TG 45:0

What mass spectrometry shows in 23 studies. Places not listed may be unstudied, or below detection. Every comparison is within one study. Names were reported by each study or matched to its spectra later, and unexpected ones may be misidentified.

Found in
• feces (Homo sapiens); 3 studies
• liver (Mus musculus); 3 studies
• blood plasma (Homo sapiens); 2 studies
• cecal contents (Mus musculus); 2 studies
• breast milk (Homo sapiens); 1 study
• blood serum (Homo sapiens); 1 study
• subcutaneous adipose tissue (Homo sapiens); 1 study
• visceral adipose tissue (Homo sapiens); 1 study
• 22Rv1 cells (Homo sapiens); 1 study
• HCT116 cells (Homo sapiens); 1 study
• thyroid (Homo sapiens); 1 study
• aortic valve (Homo sapiens); 1 study
• cecum (Mus musculus); 1 study
• cecum (Mus musculus with Bacteroides thetaiotaomicron); 1 study
• inguinal adipose tissue (Mus musculus); 1 study
• perigonadal adipose tissue (Mus musculus); 1 study
• cerebral cortex (Mus musculus); 1 study
• feces (Mus musculus); 1 study
• CD4+ T cells (Mus musculus); 1 study
• blood plasma (Mus musculus); 1 study
• portal vein plasma (Mus musculus); 1 study
• blood serum (Rattus norvegicus); 1 study
• feces (microbial community with Homo sapiens); 1 study

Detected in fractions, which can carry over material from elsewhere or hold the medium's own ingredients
• cultured cells, culture medium (Veillonella parvula); 1 study

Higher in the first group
• exclusive enteral nutrition diet vs omnivore diet — stool of healthy adult volunteers — 3.9-fold (n=10)

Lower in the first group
• repeated closed-head impacts vs sham, 4 h after — serum of adult male and female Sprague-Dawley rats — 1.8-fold (n=11)